**Oryza sativa Os02g0177800, Os02g0177800 protein**

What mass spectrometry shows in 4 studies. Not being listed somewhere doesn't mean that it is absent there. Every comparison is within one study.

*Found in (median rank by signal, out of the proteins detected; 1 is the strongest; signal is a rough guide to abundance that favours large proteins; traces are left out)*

• seedling — no. 2000 of 4200 (1 study)
• leaf — no. 2800 of 7000 (2 studies, 1200 to 4400)
• shoot (Oryza sativa with Rhizoctonia solani) — no. 2400 of 4300 (1 study)
• shoot — no. 2500 of 4300 (1 study)